== Danio rerio Endothelin converting enzyme 2 (ece2b) ==

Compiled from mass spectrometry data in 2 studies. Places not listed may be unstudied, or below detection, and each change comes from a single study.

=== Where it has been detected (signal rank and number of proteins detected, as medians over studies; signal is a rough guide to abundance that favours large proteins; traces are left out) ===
- larval trunk: #3200 of 5700 (1 study)

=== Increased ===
- zebrafish PAC2 embryonic cell line cultured cells | day 28 (late stationary phase) vs day 4 (early exponential phase) | 2.1-fold (n=3)
- zebrafish PAC2 embryonic cell line cultured cells | day 18 (early stationary phase) vs day 7 (mid-exponential phase) | 1.6-fold (n=3)